**Putative S-adenosyl-L-methionine-dependent methyltransferase Rv0146 (Rv0146), Mycobacterium tuberculosis**

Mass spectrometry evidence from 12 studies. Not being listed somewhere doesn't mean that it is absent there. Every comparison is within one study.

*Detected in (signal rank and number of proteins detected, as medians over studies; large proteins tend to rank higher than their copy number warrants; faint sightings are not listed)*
  cultured cells | no. 650 of 2000 (11 studies, middle half 530 to 680)

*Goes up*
  zinc-limited vs zinc-replete medium [Mycobacterium tuberculosis H37Rv cultures in Sauton's medium]: 2.7-fold (n=3)
  corramycin (0.125x MIC, 5 d) vs DMSO [Mycobacterium tuberculosis H37Ra cells grown in 7H9 medium with OADC]: 2.9-fold (n=4)
  acid stress pH 4.5 vs pH 6.5 [culture filtrate of Mycobacterium tuberculosis clinical isolate S169 cultures]: 7.9-fold (n=3)